**Homo sapiens TPK1 (Thiamine pyrophosphokinase 1) [Q9H3S4]**

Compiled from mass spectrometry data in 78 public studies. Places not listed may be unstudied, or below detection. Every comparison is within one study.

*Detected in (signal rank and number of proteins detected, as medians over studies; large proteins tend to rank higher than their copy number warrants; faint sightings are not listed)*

- microglia: no. 1600 of 7200 (1 study)
- jejunal enterocytes: no. 1600 of 6200 (1 study)
- jejunal mucosa: no. 2200 of 6400 (1 study)
- bronchoalveolar lavage fluid: no. 1300 of 2000 (1 study)
- neutrophils: no. 2100 of 5000 (1 study)
- tear fluid: no. 1600 of 3000 (3 studies, 1400 to 2100)
- iPSC-derived macrophages: no. 2900 of 9100 (1 study)
- LS1034 cells: no. 2800 of 7900 (1 study)
- JHOC-5 cells: no. 2300 of 5100 (1 study)
- UMRC-2 cells: no. 1600 of 2400 (1 study)
- leukemic stem/progenitor cells: no. 2900 of 7800 (1 study)
- skin mast cells: no. 1900 of 2900 (1 study)
- monocyte-derived macrophages: no. 2600 of 5700 (4 studies, 2200 to 3400)
- iPSC-derived microglia: no. 2500 of 5000 (2 studies, 1700 to 3300)
- chronic lymphocytic leukemia cells: no. 2300 of 4000 (2 studies, 2200 to 2300)
- adipose tissue mast cells: no. 2000 of 3000 (1 study)
- mobilized peripheral blood CD34+ cells: no. 3400 of 8300 (1 study)
- THP-1 cells: no. 3000 of 6100 (4 studies, 2700 to 3100)
- THP-1 macrophages: no. 2900 of 5500 (4 studies, 1900 to 3600)
- peripheral blood mononuclear cells: no. 3100 of 5900 (2 studies, 3000 to 3300)
- colon: no. 2900 of 4800 (1 study)
- myocardium: no. 3200 of 6000 (1 study)
- choroid plexus organoids: no. 3400 of 6300 (1 study)
- Caco-2 cells: no. 3700 of 7100 (2 studies, 3600 to 3800)
- Caco-2 cells (Homo sapiens with Severe acute respiratory syndrome coronavirus 2): no. 3800 of 7400 (1 study)
- blood neutrophils: no. 3200 of 5000 (1 study)
- Kasumi-1 cells: no. 2900 of 4200 (1 study)
- U937 cells: no. 3700 of 6400 (1 study)
- liver: no. 3800 of 7000 (3 studies, 2700 to 5000)
- endothelial colony forming cells: no. 4200 of 8300 (1 study)
- dermal lymphatic endothelial cells: no. 3100 of 4600 (1 study)
- T cells: no. 3400 of 5100 (1 study)
- RCC4 cells: no. 3800 of 6300 (1 study)
- lung microvascular endothelial cells: no. 3200 of 4600 (1 study)
- cardiac endothelial cells: no. 4400 of 8400 (1 study)
- blood outgrowth endothelial cells: no. 4400 of 8300 (1 study)
- SK-OV-3 cells: no. 3400 of 4900 (1 study)
- CD4+CCR6+ T cells: no. 3400 of 5000 (1 study)
- naive T cells: no. 3600 of 5400 (1 study)
- iPSC-derived cardiomyocytes: no. 4000 of 6400 (2 studies, 3800 to 4200)
- memory T cells: no. 3700 of 5500 (1 study)
- A-498 cells: no. 4400 of 7400 (1 study)
- lung endothelial cells: no. 4700 of 8500 (1 study)
- kidney endothelial cells: no. 4700 of 8500 (1 study)
- mammary xenograft tumor (Homo sapiens with Mus musculus): no. 4700 of 8300 (1 study)
- articular chondrocytes: no. 4400 of 7200 (1 study)
- lung: no. 4700 of 8300 (2 studies, 3900 to 5500)
- brain endothelial cells: no. 4800 of 8500 (1 study)
- intestinal organoid monolayers (Homo sapiens with microbial community): no. 4200 of 6300 (1 study)
- intestinal organoid monolayers: no. 4200 of 6300 (1 study)
- aortic endothelial cells: no. 4900 of 8600 (1 study)
- placenta barrier model: no. 4500 of 7000 (1 study)
- liver endothelial cells: no. 5000 of 8400 (1 study)
- DAOY cells: no. 4500 of 7000 (1 study)
- U1 cells (Homo sapiens with Human immunodeficiency virus 1): no. 4400 of 6400 (1 study)
- PC-3 cells: no. 5000 of 8300 (2 studies, 4700 to 5300)
- jejunal enteroids: no. 4500 of 6700 (1 study)
- breast: no. 4800 of 7300 (1 study)
- colorectal tumor: no. 5800 of 10000 (1 study)
- Calu-3 cells (Homo sapiens with Severe acute respiratory syndrome coronavirus 2): no. 4900 of 7400 (1 study)
- Calu-3 cells: no. 5000 of 7400 (1 study)

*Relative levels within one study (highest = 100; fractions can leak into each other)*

- haematopoietic and lymphoid cancer cell lines 100, central nervous system cancer cell lines 60, pleura cancer cell lines 58, thyroid cancer cells 47, down to bone cancer cell lines 32
- CAL-51 cells 100, T47D cells 57, HCC1419 cells 36, MDA-MB-157 cells 31, down to HCC38 cells 20
- MDA-MB-468 cells 100, MDA-MB-231 cells 94, SUM185PE cells 89, MDA-MB-453 cells 88, down to HCC1599 cells 37
- TALL-104 cells 100, CCRF-SB cells 86, COG-LL-356h cells 86, Kasumi-10 cells 52, down to MHH-CALL-4 cells 15

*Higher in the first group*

- gefitinib-resistant HCC827/GR vs parental HCC827 [human HCC827 lung adenocarcinoma cells]: quantified only in GR resistant (n=3)
- day 4 of differentiation vs day 0 iPSCs [human Ff-I01 iPSCs differentiated into hepatocyte-like cells in 2D culture]: 2-fold (n=2)
- day 7 of differentiation vs day 0 iPSCs [human Ff-I01 iPSCs differentiated into hepatocyte-like cells in 2D culture]: 2.8-fold (n=3)
- day 9 of differentiation vs day 0 iPSCs [human Ff-I01 iPSCs differentiated into hepatocyte-like cells in 2D culture]: 3.8-fold (n=3)
- day 11 of differentiation vs day 0 iPSCs [human Ff-I01 iPSCs differentiated into hepatocyte-like cells in 2D culture]: 3.8-fold (n=3); this study has 3 more such comparisons
- long-term estrogen deprivation vs parental regular medium [human MCF7 breast cancer cells]: 3.3-fold (n=3)

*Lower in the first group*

- triple-negative breast tumor vs matched adjacent non-tumor tissue [surgically resected breast tissue from patients with triple-negative breast cancer]: 1.7-fold (n=9)
- NCGC-6782 (1 µM, 24 h) vs DMSO [human HT-1080 cells]: 2.6-fold (n=4)
- iPSC 201B7 vs parental dermal fibroblasts [human induced pluripotent stem cells 201B7 vs human dermal fibroblasts HDF1388 in culture]: 2.3-fold (n=3)
- large cell neuroendocrine carcinoma vs adenocarcinoma [early-stage non-small cell lung cancer tumours]: 1.3-fold (n=10)
- 48 h after enzymatic dissociation vs undissociated monolayer [human induced pluripotent stem cell-derived retinal pigment epithelium monolayers]: 1.5-fold (n=3)
- 10 µM TBBPA vs DMSO (4 days) [in vitro differentiated human SGBS adipocytes]: quantified only in DMSO 4 days (n=4)
- 7 days after wounding vs 1 day after wounding [full-thickness skin biopsies from leg wounds of healthy older adults]: 1.3-fold (n=14)
- MVA infection with cytosine arabinoside (12 h) vs mock-infected (12 h) [PMA-differentiated human THP-1 macrophages]: 1.3-fold (n=2)
- DON vs untreated [human U937 promonocytic cells]: 1.3-fold (n=3)
- DON plus prostratin vs untreated [human U937 promonocytic cells]: 1.4-fold (n=3)

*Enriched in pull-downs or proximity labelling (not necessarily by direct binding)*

- 3D spheres enriched for cancer stem cells vs adherent 2D culture [primary high-grade serous ovarian cancer cells derived from patient ascites and cultured ex vivo]: 1.9-fold (n=10)

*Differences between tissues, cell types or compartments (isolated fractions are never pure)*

- blood outgrowth endothelial cells vs umbilical vein endothelial cells, both untreated [Homo sapiens]: 2.4-fold higher (n=3)
- nucleus vs cytosol, resting cells [Homo sapiens CD4+ T cells]: 3.3-fold lower (n=3)
- membrane/organelle fraction vs cytosol, resting cells [Homo sapiens CD4+ T cells]: 3.2-fold lower (n=3)